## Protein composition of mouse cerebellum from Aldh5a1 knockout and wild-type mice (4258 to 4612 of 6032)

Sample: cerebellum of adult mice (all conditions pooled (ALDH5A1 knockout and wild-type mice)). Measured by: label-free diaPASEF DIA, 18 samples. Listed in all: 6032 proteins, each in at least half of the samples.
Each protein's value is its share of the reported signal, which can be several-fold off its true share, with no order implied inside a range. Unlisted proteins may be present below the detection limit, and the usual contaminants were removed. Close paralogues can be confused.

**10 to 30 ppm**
- A0A0A0MQD5
- Aagab
- Abcg2
- Abhd3
- Abtb3
- Acad11
- Acap2
- Adam23
- Adar
- Adcy1
- Adcy3
- Adcy9
- Adrm1
- Afap1
- Aftph
- Aga
- Ak5
- Akap1
- Alg11
- Anapc2
- Anapc7
- Ankh
- Ankmy2
- Ano8
- Anxa1
- Arfgap3
- Arhgef10l
- Arih1
- Arl2
- Asf1a
- Asph
- Asphd2
- Atg5
- B2m
- B4gat1
- B630019K06Rik
- Bace1
- Bcap29
- Bccip
- Bltp3a
- Bltp3b
- Brd7
- Cacna1c
- Camkk1
- Camlg
- Camsap1
- Cand2
- Carm1
- Cc2d1a
- Cc2d1b
- Ccdc127
- Ccdc28b
- Ccdc43
- Ccdc51
- Cdc16
- Cdc23
- Cdc26
- Cdk19
- Celsr2
- Cetn2
- Cfap36
- Chm
- Clcn6
- Clic6
- Cmbl
- Cnnm1
- Cnot10
- Cnot3
- Cnot4
- Cog2
- Cog5
- Cog6
- Colgalt1
- Commd4
- Cox15
- Cpeb3
- Cr1l
- Crbn
- Ctdp1
- Daam1
- Ddrgk1
- Degs1
- Dennd4b
- Dennd5a
- Dgat1
- Dhx36
- Dip2c
- Diras1
- Dmxl1
- Dnajc10
- Dtnb
- Edc3
- Efnb1
- Ehmt2
- Eif2b2
- Elac2
- Elfn2
- Elp6
- En2
- Ephx2
- Epn2
- Eps15
- Erlec1
- Esyt1
- Etnk1
- Exoc2
- F8a1
- Fam107a
- Fam210a
- Fam234a
- Fam3c
- Fam98c
- Far1
- Fbxl15
- Fbxl20
- Fbxo6
- Fdx2
- Fibp
- Flad1
- Fn1
- Foxj3
- Foxo3
- Frg1
- Galnt2
- Gba1
- Gba2
- Gfod1
- Gjc2
- Glb1
- Gm56451
- Gns
- GOLGA7B
- Gpt
- Grcc10
- Grin2b
- Gsdme
- Hacl1
- Hdhd5
- Hectd4
- Hlcs
- Hmbs
- Hmg20a
- Hsd17b7
- Igf2r
- Impdh1
- Inpp5b
- Inpp5k
- Ints1
- Isg15
- Iws1
- Kcna6
- Kcnab1
- Kcnj3
- Kcnq2
- Kcnt1
- Kctd1
- Kctd21
- Kidins220
- Klc4
- Ksr2
- Lamb2
- Lamp5
- Larp7
- Lbr
- Lipe
- Lonp2
- Lrrfip1
- Lyar
- Mapk7
- Mars2
- Mast1
- Mcat
- Mcur1
- Mdga2
- Mib1
- Micos13
- Micu1
- Mob1b/Mob1a
- Mpped2
- Mri1
- Mrpl1
- Mrpl19
- Mrpl2
- Mrpl24
- Mrpl41
- Mrpl49
- Mrps31
- Msh2
- mt-Nd2
- Mthfd2l
- Mug1
- Nacc2
- Nat8l
- Ncor2
- Nelfa
- Nf2
- Nipa1
- Nolc1
- Npepl1
- Nt5e
- Ntpcr
- Nup153
- Nup50
- Osbp2
- Pak5
- Pald1
- Paox
- Pard6b
- Parvb
- Pax6
- Pbrm1
- Pcdh10
- Pf4
- Phf10
- Phkb
- Pi4kb
- Pigt
- Pih1d1
- Pitpnm2
- Pla2g15
- Plcg1
- Plch2
- Pnma8b
- Pnpt1
- Pofut2
- Pogz
- Poldip2
- Polg
- Polr2c
- Polr2e
- Polr2j
- Ppil2
- Ppip5k1
- Ppip5k2
- Ppp1r12b
- Ppp1r14b
- Ppp1r16a
- Ppp1r3f
- Prkab1
- Prkag2
- Prr12
- Psmg1
- Ptpn23
- Ptprf
- Ptprs
- Ptrhd1
- Q8VE95 UPF0598 protein C8orf82 homolog
- Rab8b
- Rabggtb
- Ralgapb
- Ranbp6
- Rasal2
- Rasgrf2
- Rbm15
- Rbm22
- Rbm27
- Rbm6
- Rbsn
- Rcan3
- Rcbtb1
- Reps2
- Rgma
- Rims3
- Riox1
- Rmnd5a
- Rnf25
- Rnf31
- Rock1
- Rprd2
- Rras2
- Sars2
- Sash1
- Scamp2
- Scn3b
- Sco1
- Sdc4
- Sdcbp
- Sgsm1
- Shfl
- Shoc2
- Sin3a
- Sipa1l1
- Slc22a17
- Slc25a10
- Slc2a13
- Slc35e1
- Slc6a7
- Slc7a10
- Smim12
- Smpd3
- Snx16
- Snx32
- Snx9
- Sorcs2
- Spg7
- Srgap1
- Ssbp2
- Stambp
- Stk4
- Sugp2
- Sun2
- Supv3l1
- Syap1
- Tab1
- Tars2
- Tbc1d10a
- Tbc1d9
- Tbc1d9b
- Tbl1xr1
- Tcf25
- Terf2ip
- Tfcp2
- Tfip11
- Thap11
- Thnsl2
- Thoc7
- Tmcc1
- Tmem132e
- Tmem198
- Tmem41b
- Tmem62
- Tor1a
- Tor1aip2
- Tpgs1
- Trappc12
- Trim33
- Trio
- Trmt61a
- Trpv2
- Trrap
- Tsc2
- Tssc4
- Tstd3
- Ttc39b
- Tusc2
- Uap1
- Ubap2
- Ube3b
- Unc5b
- Unc5c
- Upf2
- Usp8
- Vars2
- Vps37a
- Vps39
- Wars2
- Wdr26
- Wdr43
- Wrnip1
- Zc3h14
- Zcchc8
- Zmat2
- Znrd2
- Zswim8
- Zyg11b